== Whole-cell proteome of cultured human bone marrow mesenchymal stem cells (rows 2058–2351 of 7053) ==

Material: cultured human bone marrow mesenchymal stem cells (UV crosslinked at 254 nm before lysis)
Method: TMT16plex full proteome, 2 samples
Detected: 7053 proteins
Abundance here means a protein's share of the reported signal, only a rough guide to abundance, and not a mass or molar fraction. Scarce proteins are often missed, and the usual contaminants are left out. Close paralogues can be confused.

Gene,Share (%)
RARS2,0.013
NIF3L1,0.013
PPIF,0.013
HMGB2,0.013
POLDIP2,0.013
ZPR1,0.013
GBP1,0.013
DNAAF10,0.013
POFUT1,0.013
THOC5,0.013
DDX41,0.013
SMARCAD1,0.013
RNF214,0.013
LARP4,0.013
PSD3,0.013
PSMD9,0.013
TBC1D2B,0.013
STX12,0.013
PTGES3L-AARSD1,0.013
OGA,0.013
POLA1,0.013
NDRG1,0.013
CBFB,0.013
PHKB,0.013
WDR18,0.013
SAMD9,0.013
TPP1,0.013
EXOSC6,0.013
ATAD1,0.013
ITPR3,0.013
TXN,0.013
MMP2,0.013
FKBP14,0.013
BMS1,0.013
ALPL,0.013
ELAC2,0.013
DUSP23,0.013
PPP6R3,0.013
RBM27,0.013
SPARC,0.013
ERCC2,0.013
ALDH3A2,0.013
ARHGEF7,0.013
CASP7,0.013
CYCS,0.013
JPT2,0.013
CHMP5,0.013
CRAT,0.013
LYRM4,0.013
CHD1,0.013
MAGOH,0.013
VASN,0.012
ABCB10,0.012
USP4,0.012
RRAS,0.012
PFDN1,0.012
CIAPIN1,0.012
PXDN,0.012
MRPS35,0.012
UBXN1,0.012
ANK3,0.012
WDR33,0.012
TRAPPC5,0.012
YTHDC2,0.012
DNAJB6,0.012
ARHGEF18,0.012
ACADSB,0.012
HIP1R,0.012
ANLN,0.012
CCDC50,0.012
HPRT1,0.012
DAD1,0.012
RB1,0.012
SH3D19,0.012
LSM14B,0.012
PTGES2,0.012
NACA,0.012
SNRPGP15,0.012
TGFBR2,0.012
PPP1R21,0.012
CLCC1,0.012
SUMF2,0.012
TRIP10,0.012
NCBP1,0.012
STK4,0.012
NDUFB10,0.012
FARP1,0.012
WDR70,0.012
CERCAM,0.012
ENDOD1,0.012
AGFG1,0.012
MRPS15,0.012
SYNJ2,0.012
CHMP7,0.012
RAB32,0.012
HDAC2,0.012
NDUFA10,0.012
DDX58,0.012
PDHX,0.012
NLE1,0.012
GFUS,0.012
SEC61B,0.012
ARL6IP5,0.012
HECTD3,0.012
NF1,0.012
NME7,0.012
MAPKAPK2,0.012
SEL1L,0.012
QDPR,0.012
LOXL2,0.012
GLTP,0.012
TARDBP,0.012
MRPL27,0.012
SRGAP1,0.012
PCOLCE,0.012
INTS7,0.012
ADAM10,0.012
ARID1A,0.012
HTATSF1,0.012
DICER1,0.012
SNTB2,0.012
PHLDB2,0.012
UBXN7,0.012
HERC1,0.012
TRAPPC12,0.012
TFIP11,0.012
CTTNBP2NL,0.012
EMC3,0.012
CDC40,0.012
P3H4,0.012
WRNIP1,0.012
COG1,0.012
TBC1D10A,0.012
SMG6,0.012
FAR1,0.012
AVL9,0.012
ISY1,0.012
FTO,0.012
RPA2,0.012
GLRX3,0.012
BNIP1,0.012
ERLEC1,0.012
PSMA5,0.012
RPRD2,0.012
POLR1C,0.012
EML2,0.012
LSM4,0.012
MAPK14,0.012
MRPL38,0.012
PPP2R3A,0.012
ATP6V0A1,0.012
ASCC1,0.012
UBXN6,0.012
RBBP5,0.012
PDCD4,0.012
NEK7,0.012
PIGT,0.012
GALK1,0.012
SIPA1L3,0.012
TIPRL,0.012
HSPBP1,0.012
MCCC2,0.012
PPFIA1,0.012
CD2BP2,0.012
CPPED1,0.012
FXR2,0.012
VPS28,0.012
GALNT7,0.012
MAP7D3,0.012
MCAM,0.012
GPX4,0.012
PDLIM2,0.012
XPNPEP3,0.012
TUT7,0.012
TCEB3,0.012
UBE2Q1,0.012
DNAJB1,0.012
M6PR,0.012
POSTN,0.012
CAPZA2,0.012
ABHD12,0.012
COL11A1,0.012
VAMP7,0.012
PRIM1,0.012
CAP2,0.012
BLVRA,0.012
TNRC6B,0.012
FAM91A1,0.012
FOCAD,0.012
PMPCB,0.012
SRPK1,0.012
C16orf62,0.012
AUP1,0.012
NDUFA6,0.012
HTRA1,0.012
STRN3,0.012
SCO1,0.012
YBX3,0.012
RIN1,0.012
C11orf98,0.012
YARS2,0.012
MPHOSPH10,0.012
PAAF1,0.012
MEAK7,0.012
UFC1,0.012
EML3,0.012
MTPAP,0.012
VPS16,0.012
PURB,0.012
VPS4B,0.012
MAP3K20,0.012
ODF2,0.012
CCPG1,0.012
WDR48,0.012
UBASH3B,0.012
MOB3A,0.012
NIPSNAP3A,0.012
INTS3,0.012
PI4KA,0.011
TPST1,0.011
CDK11B,0.011
YTHDF2,0.011
SEC62,0.011
NT5DC1,0.011
KHDRBS1,0.011
PPIH,0.011
SFSWAP,0.011
DYNC2H1,0.011
VPS50,0.011
RHEB,0.011
ALDH2,0.011
DCTN4,0.011
CRKL,0.011
DNAJB11,0.011
TASOR,0.011
RBM8A,0.011
GALNT1,0.011
YES1,0.011
RBM19,0.011
CCDC134,0.011
NOL7,0.011
ATAD3A,0.011
BRD4,0.011
THYN1,0.011
ESF1,0.011
STAT2,0.011
MIOS,0.011
PPM1B,0.011
NAE1,0.011
NDUFS7,0.011
ASCC2,0.011
VIPAS39,0.011
MRPL49,0.011
RAB23,0.011
PCNP,0.011
STARD13,0.011
NVL,0.011
NUP35,0.011
MED1,0.011
RPS29,0.011
MRPS31,0.011
SOS1,0.011
PDCL3,0.011
SLC12A4,0.011
BCL10,0.011
PRRC2B,0.011
SYPL1,0.011
CHTOP,0.011
MAN2B1,0.011
HEATR5A,0.011
ANAPC7,0.011
PCID2,0.011
IRAK4,0.011
AFAP1,0.011
URB1,0.011
KRR1,0.011
NT5C3A,0.011
HPS3,0.011
COX7A2L,0.011
ATP5MJ,0.011
ARFGEF2,0.011
FBLN1,0.011
RFC3,0.011
IKBKG,0.011
PBDC1,0.011
EMG1,0.011
MARK2,0.011
AATF,0.011
HSDL2,0.011
SSR1,0.011
PFDN6,0.011
PRKACA,0.011
BPNT1,0.011
FCHO2,0.011